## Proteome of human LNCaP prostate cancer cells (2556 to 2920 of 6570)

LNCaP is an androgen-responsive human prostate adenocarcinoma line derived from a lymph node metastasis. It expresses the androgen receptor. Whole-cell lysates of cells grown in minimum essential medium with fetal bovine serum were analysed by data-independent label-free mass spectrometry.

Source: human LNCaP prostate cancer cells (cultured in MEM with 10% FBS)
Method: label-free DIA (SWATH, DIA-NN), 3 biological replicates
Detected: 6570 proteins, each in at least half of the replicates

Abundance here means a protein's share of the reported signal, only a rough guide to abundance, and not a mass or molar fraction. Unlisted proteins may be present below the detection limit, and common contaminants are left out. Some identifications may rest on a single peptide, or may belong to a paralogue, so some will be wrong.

ENSA  55 ppm
SMN1  55 ppm
SMARCA5  55 ppm
GGPS1  55 ppm
PPOX  55 ppm
CAPZA2  55 ppm
PUS7  55 ppm
AGPAT1  55 ppm
HMOX1  55 ppm
THOC5  55 ppm
AP3D1  55 ppm
GADD45GIP1  55 ppm
SAMHD1  55 ppm
PTPN6  55 ppm
METTL13  55 ppm
LLPH  55 ppm
DDX3Y  55 ppm
SBNO1  55 ppm
LETMD1  55 ppm
LYRM4  55 ppm
CSNK2A2  55 ppm
PBRM1  55 ppm
RFK  54 ppm
YIPF3  54 ppm
PNPLA2  54 ppm
ITGA2  54 ppm
RIC8A  54 ppm
ABHD17B  54 ppm
RRAGA  54 ppm
MANBA  54 ppm
APPL1  54 ppm
MAP1S  54 ppm
FKBP8  54 ppm
NELFCD  54 ppm
LRRC74B  54 ppm
RIOX2  54 ppm
LRRC20  54 ppm
QSOX2  54 ppm
GRK2  54 ppm
FUCA2  54 ppm
RGPD3  54 ppm
ALG1  54 ppm
GLMN  54 ppm
TUBB3  54 ppm
HSPA14  54 ppm
HIKESHI  53 ppm
HPCAL1  53 ppm
KPNA3  53 ppm
DCTN3  53 ppm
MBOAT7  53 ppm
TP53I11  53 ppm
POTEJ  53 ppm
NSA2  53 ppm
CWC15  53 ppm
PHKA1  53 ppm
ARL2BP  53 ppm
MGME1  53 ppm
SMAP2  53 ppm
GTF3C1  53 ppm
NDUFB8  53 ppm
MT-CYB  53 ppm
GLTP  53 ppm
PITHD1  53 ppm
RAB3GAP1  53 ppm
RRP15  53 ppm
CHTOP  53 ppm
AIF1L  53 ppm
NR2C2AP  53 ppm
RNF5  53 ppm
PELO  53 ppm
CHP1  53 ppm
RRP1  53 ppm
PRUNE2  53 ppm
THUMPD3  53 ppm
PRP4K  53 ppm
ATXN3  53 ppm
MCEE  52 ppm
ABHD2  52 ppm
DNLZ  52 ppm
USP15  52 ppm
P3H1  52 ppm
SCARB1  52 ppm
RAB3B  52 ppm
RAC3  52 ppm
SLC30A9  52 ppm
CLCN3  52 ppm
ALDH1A3  52 ppm
USP9X  52 ppm
TRUB2  52 ppm
SLK  52 ppm
SETD3  52 ppm
SEC24D  52 ppm
GSK3B  52 ppm
CTSL  52 ppm
OPLAH  52 ppm
IRGQ  52 ppm
SNAP23  52 ppm
SCLY  52 ppm
KLK2  52 ppm
PEX11G  52 ppm
HNRNPH3  52 ppm
ZNG1A  52 ppm
SFXN5  52 ppm
NUP214  52 ppm
ASPSCR1  52 ppm
TEX264  52 ppm
WDHD1  52 ppm
CROT  52 ppm
PUS1  52 ppm
LRRC40  52 ppm
UBL4A  52 ppm
CYFIP1  52 ppm
ARID2  52 ppm
CBX8  52 ppm
MOV10  52 ppm
TOE1  52 ppm
CAMSAP2  52 ppm
PDLIM1  51 ppm
BOLA1  51 ppm
IK  51 ppm
PLRG1  51 ppm
MAK16  51 ppm
HINT3  51 ppm
ARGLU1  51 ppm
EHD4  51 ppm
EXOSC1  51 ppm
ARHGEF16  51 ppm
SHPK  51 ppm
IRF3  51 ppm
CALD1  51 ppm
NCOR2  51 ppm
PRPF38A  51 ppm
ARID1A  51 ppm
COQ9  51 ppm
CHAMP1  51 ppm
DNAJC10  51 ppm
PNN  51 ppm
PEX16  51 ppm
FLAD1  51 ppm
MRPL51  51 ppm
FASTKD2  51 ppm
ADO  51 ppm
VRK1  51 ppm
CRTAP  51 ppm
SURF1  51 ppm
MCCC1  51 ppm
ZNF638  51 ppm
MINK1  51 ppm
PPP2R5C  51 ppm
COG1  51 ppm
CUL1  51 ppm
MTRES1  50 ppm
DPH5  50 ppm
CTR9  50 ppm
LSR  50 ppm
CHMP3  50 ppm
SLC9A1  50 ppm
FAM210A  50 ppm
FASTKD5  50 ppm
COIL  50 ppm
CPD  50 ppm
GLYATL1  50 ppm
ARMCX3  50 ppm
CBX4  50 ppm
CRELD1  50 ppm
UBE2A  50 ppm
PCYOX1L  50 ppm
TMEM179B  50 ppm
PRMT6  50 ppm
ERGIC3  50 ppm
NSUN5  50 ppm
KPNA6  50 ppm
FHIP2A  50 ppm
DPCD  50 ppm
DNMT1  50 ppm
MMGT1  50 ppm
HS1BP3  50 ppm
TUBAL3  50 ppm
GCSH  50 ppm
HDDC2  50 ppm
CSTF2T  50 ppm
IFIT1  50 ppm, found in 2 of 3
HSPBP1  50 ppm
EHD1  50 ppm
FTSJ3  50 ppm
ISCA1  50 ppm
SUPT16H  49 ppm
STRBP  49 ppm
SPTBN1  49 ppm
ASCC3  49 ppm
NEMF  49 ppm
PRPF4  49 ppm
ARFGAP2  49 ppm
ITPK1  49 ppm
POP4  49 ppm
CEBPZ  49 ppm
DNAJC3  49 ppm
ARHGEF7  49 ppm
POLR1E  49 ppm
MRPL42  49 ppm
ARFGEF2  49 ppm
GABPA  49 ppm
DNAJC11  49 ppm
DPP9  49 ppm
HLA-A  49 ppm
ASL  49 ppm
TK2  49 ppm
TMF1  49 ppm
SUPT4H1  49 ppm
PFDN6  49 ppm
ACOT8  49 ppm
PARD6B  49 ppm
HOOK1  49 ppm
RPS6KA3  49 ppm
RTF1  49 ppm
CD2BP2  49 ppm
ARFGAP1  49 ppm
POLR1A  49 ppm
RPL36A  49 ppm
TOM1L1  49 ppm
ESYT2  49 ppm
SART1  49 ppm
PDPK1  49 ppm
TMEM238  49 ppm
ZNF320  49 ppm
MRM3  49 ppm
RRM2  49 ppm
PUM3  49 ppm
OTUD6B  49 ppm
MACF1  48 ppm
STAU1  48 ppm
RETSAT  48 ppm
PDAP1  48 ppm
UBE2H  48 ppm
MTOR  48 ppm
RNF114  48 ppm
METTL1  48 ppm
ACP6  48 ppm
PRRC2A  48 ppm
YLPM1  48 ppm
LGALSL  48 ppm
USP10  48 ppm
PAPOLA  48 ppm
NOL7  48 ppm
SCRN3  48 ppm
MAP3K2  48 ppm
HAUS3  48 ppm
GUK1  48 ppm
SLC25A17  48 ppm
LGMN  48 ppm
POLE3  48 ppm
PKN1  48 ppm
RPP40  48 ppm
ERN1  48 ppm
CHCHD10  48 ppm
PRPF3  48 ppm
BCAS2  48 ppm
WDR43  48 ppm
RPL26L1  48 ppm
SMPD1  48 ppm
PCCB  48 ppm
VPS45  48 ppm
MAP7  47 ppm
FN3KRP  47 ppm
DBNL  47 ppm
LRRFIP1  47 ppm
SRSF10  47 ppm
Mgu  47 ppm
ARSA  47 ppm
MSI2  47 ppm
RBKS  47 ppm
ESRP1  47 ppm
FOXK1  47 ppm
UBR4  47 ppm
NOL6  47 ppm
ASMTL  47 ppm
NCKAP1  47 ppm
URGCP  47 ppm
ERGIC2  47 ppm
RNF167  47 ppm
SPRYD7  47 ppm
CC2D1A  47 ppm
RUFY1  47 ppm
NDUFA3  47 ppm
TVP23B  47 ppm
STX5  47 ppm
GINS3  47 ppm
DNAH11  47 ppm
C1D  47 ppm
CPSF2  47 ppm
BCS1L  47 ppm
COG6  47 ppm
TMEM209  47 ppm
NUDT16L1  47 ppm
ARPC1B  47 ppm
KPNA4  47 ppm
IGBP1  46 ppm
STARD3NL  46 ppm
SRP19  46 ppm
OGT  46 ppm
SLC25A25  46 ppm
EPB41  46 ppm
TBL2  46 ppm
PODXL  46 ppm
CDH2  46 ppm
LARP4B  46 ppm
WDR17  46 ppm
MRPL34  46 ppm
PCCA  46 ppm
BCKDK  46 ppm
BET1L  46 ppm
NVL  46 ppm
SUPV3L1  46 ppm
STMN2  46 ppm, found in 2 of 3
DNASE2  46 ppm
VPS26B  46 ppm
SCAMP1  46 ppm
EFL1  46 ppm
RELA  46 ppm
DCTN4  46 ppm
SMNDC1  46 ppm
IPO11  46 ppm
EXOC1  46 ppm
HSPA2  46 ppm
TSEN34  46 ppm
CRNKL1  46 ppm
CSNK1D  46 ppm
AR  46 ppm
PSME3IP1  46 ppm
SEPTIN8  46 ppm
RNF40  46 ppm
FNBP4  46 ppm
POLR3A  46 ppm
PPFIA1  46 ppm
C17orf75  46 ppm
HID1  46 ppm
SLC25A19  46 ppm
PLCB4  45 ppm
ST3GAL1  45 ppm
FAF1  45 ppm
EML2  45 ppm
GLA  45 ppm
DDX27  45 ppm
ZNF622  45 ppm
GIPC1  45 ppm
NCK1  45 ppm
ZNF598  45 ppm
NDUFAF1  45 ppm
AMDHD2  45 ppm
MYH14  45 ppm
GOLGA3  45 ppm
PUM1  45 ppm
ARFIP2  45 ppm
GALK1  45 ppm
TTC19  45 ppm
CCDC22  45 ppm
NDUFA12  45 ppm
GOLGB1  45 ppm
WDR37  45 ppm
MYO1B  45 ppm
UBXN6  45 ppm
ZFPL1  45 ppm
PHF6  45 ppm
OCRL  45 ppm
IGDCC4  45 ppm